**Root and hypocotyl proteins of a flooding-tolerant soybean mutant compared with cultivar Enrei, both under flooding**

Seedlings of a flooding-tolerant mutant line and of its parent cultivar Enrei were each submerged for 2 days, starting at 2 days old. Roots with the hypocotyl attached were then compared. The mutant was made by gamma-ray irradiation and then crossed with Enrei to reduce other induced changes besides those conferring tolerance.

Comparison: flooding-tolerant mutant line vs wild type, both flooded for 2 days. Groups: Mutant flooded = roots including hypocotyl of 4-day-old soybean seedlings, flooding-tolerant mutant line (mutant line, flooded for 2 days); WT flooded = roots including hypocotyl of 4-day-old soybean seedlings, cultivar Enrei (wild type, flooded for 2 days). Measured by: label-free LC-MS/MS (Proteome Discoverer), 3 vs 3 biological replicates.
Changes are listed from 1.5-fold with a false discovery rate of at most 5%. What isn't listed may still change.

Of 5449 proteins compared, 1 was higher and 1 lower in “Mutant flooded” than in “WT flooded”.

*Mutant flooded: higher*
{"symbol": "LOC100809874", "protein id": "I1JZK8", "protein": "t-SNARE coiled-coil homology domain-containing protein", "fold change": "9.5×", "consistent replicates": "3/3"}

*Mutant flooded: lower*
{"gene": "LOC100818012", "protein id": "I1LEX5", "protein name": "Ubiquitin receptor RAD23", "fold change": "110×", "consistent replicates": "3/3"}

Under flooding, few proteins pass the strict test between the two genotypes. Among them are a t-SNARE coiled-coil protein, about 9.5-fold higher in the mutant, and the ubiquitin receptor RAD23, about 105-fold lower. With a single mutant line and three replicates per group, each of these calls rests on limited evidence.